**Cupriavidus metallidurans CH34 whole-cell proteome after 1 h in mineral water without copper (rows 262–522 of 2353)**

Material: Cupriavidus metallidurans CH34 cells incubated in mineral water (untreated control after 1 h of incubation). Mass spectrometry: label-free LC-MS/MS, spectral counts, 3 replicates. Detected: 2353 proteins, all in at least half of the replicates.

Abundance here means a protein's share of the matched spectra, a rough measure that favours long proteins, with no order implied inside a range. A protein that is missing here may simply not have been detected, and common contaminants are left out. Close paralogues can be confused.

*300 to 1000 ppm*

| gene | protein name |
| --- | --- |
| aatA | Aspartate aminotransferase |
| accD | Acetyl-coenzyme A carboxylase carboxyl transferase subunit beta |
| ackA2 | Acetate kinase |
| acrA | Multidrug efflux system |
| acrF | Efflux pump membrane transporter |
| adk | Adenylate kinase |
| aptA | Beta-alanine-pyruvate aminotransferase |
| argC1 | N-acetyl-gamma-glutamyl-phosphate reductase |
| argE1 | Acetylornithine deacetylase |
| argF | Ornithine carbamoyltransferase |
| argH | Argininosuccinate lyase |
| argS | Arginine--tRNA ligase |
| aroB | 3-dehydroquinate synthase |
| aroC | Chorismate synthase |
| aroG | Phospho-2-dehydro-3-deoxyheptonate aldolase |
| atoA | Acetyl-CoA:acetoacetyl-CoA transferase, beta subunit |
| atoD | Acetyl-CoA:acetoacetyl-CoA transferase, alpha subunit |
| atpC | ATP synthase epsilon chain |
| atpG | ATP synthase gamma chain |
| bcp | Thioredoxin peroxidase |
| bcsB | Cyclic di-GMP-binding protein |
| betA2 | Choline dehydrogenase, a flavoprotein |
| bipA | 50S ribosomal subunit assembly factor BipA |
| carA | Carbamoyl-phosphate synthase small chain |
| cbbG1 | Glyceraldehyde-3-phosphate dehydrogenase |
| cbbI2 | Ribose-5-phosphate isomerase A |
| cbbJ2 | Triosephosphate isomerase |
| ccoO | Cbb3-type cytochrome oxidase, monoheme subunit II |
| ccoP | Cbb3-type cytochrome c oxidase subunit |
| clpX | ATP-dependent Clp protease ATP-binding subunit ClpX |
| coaD | Phosphopantetheine adenylyltransferase |
| coxL | Putative carbon-monoxide dehydrogenase, large subunt |
| cpoB | Cell division coordinator CpoB |
| cpsG | Phosphomannomutase |
| csp | Cold-shock DNA-binding protein family |
| cysM | Cysteine synthase |
| dac | Serine-type D-Ala-D-Ala carboxypeptidase |
| dapC | Probable succinyldiaminopimelate aminotransferase protein |
| dat | D-amino-acid transaminase, aminotransferase class IV ( D-alanine transaminase) |
| dksA | RNA polymerase-binding transcription factor DksA |
| dppA1b | Putative peptide transporter subunit: periplasmic-binding component of ABC superfamily |
| dpsA | DNA protection during starvation or oxydative stress transcription regulator protein Metalloregulation DNA-binding stress protein |
| dsbA | Thiol:disulfide interchange protein |
| dxs | 1-deoxy-D-xylulose-5-phosphate synthase |
| eda | 2-dehydro-3-deoxy-phosphogluconate aldolase |
| fabD | Malonyl CoA-acyl carrier protein transacylase |
| fabG | 3-oxoacyl-[acyl-carrier-protein] reductase |
| fbp1 | Fructose-1,6-bisphosphatase class 1 1 |
| ffh | Signal recognition particle protein |
| folD | Bifunctional protein FolD |
| frr | Ribosome-recycling factor |
| ftsA | Cell division protein FtsA |
| ftsH | ATP-dependent zinc metalloprotease FtsH |
| garR | Tartronate semialdehyde reductase |
| gatA | Glutamyl-tRNA(Gln) amidotransferase subunit A |
| gatB | Aspartyl/glutamyl-tRNA(Asn/Gln) amidotransferase subunit B |
| gdhA | Glutamate dehydrogenase |
| glcD2 | Glycolate oxidase subunit GlcD |
| glmU | Bifunctional protein GlmU |
| glnE | Bifunctional glutamine synthetase adenylyltransferase/adenylyl-removing enzyme |
| glnS | Glutamine--tRNA ligase |
| gltL | Glutamate and aspartate transporter subunit ATP-binding component of ABC superfamily |
| gntT | Gluconaat transporter |
| gpo | Glutathione peroxidase |
| groES | Co-chaperonin GroES |
| gshB | Glutathione synthetase |
| gstI | Glutathione S-transferase |
| hbdA | 3-hydroxybutyryl-CoA dehydrogenase |
| hemB | Delta-aminolevulinic acid dehydratase |
| hemDX | Putative bifunctional protein (Uroporphyrinogen-III synthase transmembrane protein and Uroporphyrin-III C-methyltransferase) |
| hflC | Protein HflC |
| hipO | Hippurate hydrolase (Benzoylglycine amidohydrolase) (Hippuricase) |
| hisA | 1-(5-phosphoribosyl)-5-[(5-phosphoribosylamino)methylideneamino] imidazole-4-carboxamide isomerase |
| hisB | Imidazoleglycerol-phosphate dehydratase |
| hisD | Histidinol dehydrogenase |
| hisS | Histidine--tRNA ligase |
| hisZ | ATP phosphoribosyltransferase regulatory subunit |
| hldD | ADP-L-glycero-D-manno-heptose-6-epimerase |
| hoxK | HoxK membrane-bound (NiFe) hydrogenase small subunit (Belongs to CMGI-2) |
| hprK | HPr kinase/phosphorylase |
| htpG | Chaperone protein HtpG |
| hypD2 | Hydrogenase maturation factor |
| hypE1 | Carbamoyl phosphate phosphatase, hydrogenase 3 maturation protein (CMGI-2) |
| icd | Isocitrate dehydrogenase |
| icmF | Fused isobutyryl-CoA mutase |
| ilvD | Dihydroxy-acid dehydratase |
| ilvE | Branched-chain-amino-acid aminotransferase |
| infC | Translation initiation factor IF-3 |
| iorB | Isoquinoline 1-oxidoreductase subunit beta |
| iscS | Cysteine desulfurase IscS |
| ivd1 | Isovaleryl-CoA dehydrogenase |
| kdsA | 2-dehydro-3-deoxyphosphooctonate aldolase |
| kdsD2 | D-arabinose 5-phosphate isomerase |
| leuD | 3-isopropylmalate dehydratase small subunit |
| ligA | DNA ligase |
| livG5 | Leucine/isoleucine/valine transporter subunit, ATP-binding component of ABC superfamily |
| lpdA2 | Dihydrolipoyl dehydrogenase |
| lysC | Aspartokinase |
| lysS | Lysine--tRNA ligase |
| metB | O-succinylhomoserine sulfhydrylase |
| metC | Cystathionine beta-lyase, PLP-dependent |
| metF | Methylenetetrahydrofolate reductase |
| metQ | DL-methionine transporter subunit periplasmic-binding component of ABC superfamily |
| minD | Cell division inhibitor MinD |
| mmsA | Methylmalonate-semialdehyde dehydrogenase |
| mocA | Aldo/keto oxidoreductase, NADP-binding |
| mreB | Cell shape-determining protein MreB |
| mrp | Iron-sulfur cluster carrier protein |
| mscL | Large-conductance mechanosensitive channel |
| murC | UDP-N-acetylmuramate--L-alanine ligase |
| ndk | Nucleoside diphosphate kinase |
| nuoB | NADH-quinone oxidoreductase subunit B |
| nuoC | NADH-quinone oxidoreductase subunit C |
| nusG | Transcription termination/antitermination protein NusG |
| ohrB | Organic hydroperoxide resistance protein OhrB, 0smC family |
| ompR | Two-component transcriptional regulator, winged helix family |
| paaF | Enoyl-CoA hydratase-isomerase |
| panB | 3-methyl-2-oxobutanoate hydroxymethyltransferase |
| pdxH | Pyridoxine/pyridoxamine 5'-phosphate oxidase |
| petC | Cytochrome c1 (Transmembrane protein) |
| phcB | Enzyme required for production of the extracellular factor (EF) 3-hydroxypalmitic acid methyl ester (3-OH PAME) |
| pheS | Phenylalanine--tRNA ligase alpha subunit |
| phoB | Phosphate regulon transcriptional regulatory protein PhoB |
| phoU | Phosphate-specific transport system accessory protein PhoU |
| pilA | Type IV pilus structural subunit PilA |
| pilL2 | Histidine kinase |
| pilY1 | PilY1, Type IV fimbrial biogenesis protein (Signal peptide) |
| pmbA | Peptidase required for the maturation and secretion of the antibiotic peptide MccB17 |
| porG | Pyruvate-flavodoxin oxidoreductase |
| ppa | Inorganic pyrophosphatase |
| ppiA | Peptidyl-prolyl cis-trans isomerase |
| ppx | Exopolyphosphatase |
| ptb | Phosphate acetyltransferase (Phosphotransacetylase) |
| ptxD | Phosphonate dehydrogenase (NAD-dependent phosphite dehydrogenase) |
| purD | Phosphoribosylamine--glycine ligase |
| putA | Bifunctional protein PutA |
| puuC | Gamma-Glu-gamma-aminobutyraldehyde dehydrogenase, NAD(P)H-dependent |
| pyrB | Aspartate carbamoyltransferase catalytic subunit |
| pyrE | Orotate phosphoribosyltransferase |
| pyrH | Uridylate kinase |
| pyrX | Dihydroorotase (DHOase) |
| qor | Quinone oxidoreductase, NADPH-dependent |
| rfaE | Fused heptose 7-phosphate kinase heptose 1-phosphate adenyltransferase |
| rfbA | Glucose-1-phosphate thymidylyltransferase |
| rfbB | dTDP-glucose 4,6-dehydratase |
| ribBA | 3,4-dihydroxy-2-butanone 4-phosphate synthase |
| ribH | 6,7-dimethyl-8-ribityllumazine synthase |
| Rmet_0020 | Fumarylacetoacetate hydrolase family protein |
| Rmet_0109 | 2-hydroxychromene-2-carboxylate isomerase |
| Rmet_0137 | Copper chaperone PCu(A)C |
| Rmet_0152 | PPK2 domain-containing protein |
| Rmet_0192 | Putative type-4 fimbrial biogenesis pilY1-related protein |
| Rmet_0273 | Pirin family protein |
| Rmet_0283 | Peptidase M16-like protein (Probable peptidase signal peptide protein) |
| Rmet_0292 | Tetratricopeptide TPR_2 repeat protein |
| Rmet_0372 | Import inner membrane translocase, subunit Tim44 |
| Rmet_0385 | Acyl-CoA dehydrogenase |
| Rmet_0386 | 3-hydroxyacyl-CoA dehydrogenase |
| Rmet_0389 | Enoyl-CoA hydratase/carnithine racemase |
| Rmet_0531 | Short-chain alcohol dehydrogenase/3-hydroxyacyl-CoA dehydrogenase |
| Rmet_0802 | Putative ABC-type transporter glycine betaine/L-proline transporter, ATPase subunit, ATPase component: QAT family |
| Rmet_0855 | Uncharacterized stress-induced protein |
| Rmet_0904 | Glycosyltransferase, group 1 |
| Rmet_0945 | Acyl-CoA dehydrogenase |
| Rmet_0968 | Acyl-CoA dehydrogenase (ACAD) |
| Rmet_1147 | Short-chain dehydrogenase/reductase SDR |
| Rmet_1472 | KAP P-loop |
| Rmet_1685 | Putative HlyD family secretion protein |
| Rmet_1695 | DUF3300 domain-containing protein |
| Rmet_1733 | Outer membrane protein (Porin) |
| Rmet_1849 | Putative oxidoreductase/alcolhol dehydrogenase |
| Rmet_1863 | Acyl-CoA synthetase (AMP-forming)/AMP-acid ligase II |
| Rmet_1868 | Peptidyl-prolyl cis-trans isomerase |
| Rmet_1873 | Putative amidase |
| Rmet_2021 | NADPH-dependent FMN reductase |
| Rmet_2116 | Metallopeptidase, M23B subfamily |
| Rmet_2122 | ABC-type transporter, periplasmic component |
| Rmet_2229 | ABC-type sugar transporter, periplasmic component, probable sugar binding |
| Rmet_2281 | Heme-binding protein |
| Rmet_2452 | Ferredoxin--NADP reductase 2 |
| Rmet_2491 | Uncharacterized protein |
| Rmet_2496 | Putative extracellular solute-binding, family 5 ABC-type transporter protein |
| Rmet_2512 | Putative endoribonuclease L-PSP (Protein synthesis inhibitor) |
| Rmet_2513 | Aminotransferase family protein |
| Rmet_2622 | Putative carboxymethylenebutenolidase (Dienelactone hydrolase) |
| Rmet_2654 | Alkyl hydroperoxide reductase C |
| Rmet_2713 | Putative heat shock protein (HslJ-like) |
| Rmet_2724 | Aminotransferase (DegT/DnrJ/EryC1/StrS-family) |
| Rmet_3069 | Carbohydrate kinase, PfkB family |
| Rmet_3188 | Unassigned peptidase, M61 subfamily (Glycyl aminopeptidase) |
| Rmet_3233 | Periplasmic serine endoprotease DegP-like |
| Rmet_3281 | Lipoprotein (Secreted) |
| Rmet_3321 | Dienelactone hydrolase (Carboxymethylenebutenolidase) |
| Rmet_3459 | SPFH domain-containing protein |
| Rmet_3470 | Enoyl-CoA hydratase/isomerase |
| Rmet_3513 | ABC-type transporter, periplasmic component |
| Rmet_3570 | Transcriptional regulator, LysR family |
| Rmet_3579 | EF-hand domain-containing protein |
| Rmet_3590 | Multidrug/solvent efflux outer membrane protein, RND family |
| Rmet_3665 | M20_dimer domain-containing protein |
| Rmet_3676 | UDP-glucose 4-epimerase |
| Rmet_3973 | Putative methyl-accepting chemotaxis sensory transducer |
| Rmet_4131 | Alkyl hydroperoxide reductase C |
| Rmet_4528 | Nonspecific acid phosphatase napD-like protein |
| Rmet_4742 | Histone-like DNA-binding protein |
| Rmet_4772 | D-aminoacylase (N-acyl-D-amino-acid deacylase) |
| Rmet_4870 | Glutamate carboxypeptidase, metallopeptidase |
| Rmet_4943 | Putative iron-containing alcohol dehydrogenase |
| Rmet_4988 | Lipoprotein |
| Rmet_4999 | DUF1254 domain-containing protein |
| Rmet_5000 | DUF1254 domain-containing protein |
| Rmet_5753 | Four-helix bundle copper-binding protein |
| Rmet_5786 | Beta-lactamase family protein |
| Rmet_5886 | Outer membrane protein, OmpW family |
| Rmet_6080 | Uncharacterized protein |
| Rmet_6162 | Transcriptional regulator XRE family |
| rnr | Ribonuclease R |
| rplC | Large ribosomal subunit protein uL3 |
| rplD | Large ribosomal subunit protein uL4 |
| rplI | Large ribosomal subunit protein bL9 |
| rplL | Large ribosomal subunit protein bL12 |
| rplM | Large ribosomal subunit protein uL13 |
| rplN | Large ribosomal subunit protein uL14 |
| rplS | Large ribosomal subunit protein bL19 |
| rplX | Large ribosomal subunit protein uL24 |
| rplY | Large ribosomal subunit protein bL25 |
| rpsH | Small ribosomal subunit protein uS8 |
| rpsI | Small ribosomal subunit protein uS9 |
| rpsL | Small ribosomal subunit protein uS12 |
| rpsM | Small ribosomal subunit protein uS13 |
| rraA | 4-hydroxy-4-methyl-2-oxoglutarate aldolase |
| rsfS | Ribosomal silencing factor RsfS |
| secB | Protein-export protein SecB |
| secD | Protein translocase subunit SecD |
| smc | Chromosome partition protein Smc |
| sspA | Stringent starvation protein A |
| sun1 | tRNA and rRNA cytosine-C5-methylase |
| tal | Transaldolase |
| thiC | Phosphomethylpyrimidine synthase |
| thrS | Threonine--tRNA ligase |
| tnp | Transposase ISRme5 (Copy d) |
| trpB | Tryptophan synthase beta chain |
| trpS | Tryptophan--tRNA ligase |
| trxA | Thioredoxin |
| trxB | Thioredoxin reductase |
| ttg2D | ABC-type transporter, auxilary periplasmic component involved in toluene tolerance |
| tyrS | Tyrosine--tRNA ligase |
| ubiD | 3-octaprenyl-4-hydroxybenzoate carboxy-lyase |
| uspA3 | Universal stress protein, UspA family |
| uspA8 | Universal stress protein, UspA family |
| ybbK | Putative protease, membrane anchored |
| ybhB | Phospholipid-binding protein |
| ybjL | Putative transporter |
| yceI | Polyprenyl-pyrophosphate binding protein |
| ychF | Ribosome-binding ATPase YchF |
| yebK | Transcriptional regulator, RpiR family |
| yfgL | Outer membrane protein assembly factor BamB |
| yggG | Peptidase M48, Ste24p |
| yidC | Membrane protein insertase YidC |
| yjgR | Putative ATPase |
| zwf | Glucose-6-phosphate 1-dehydrogenase |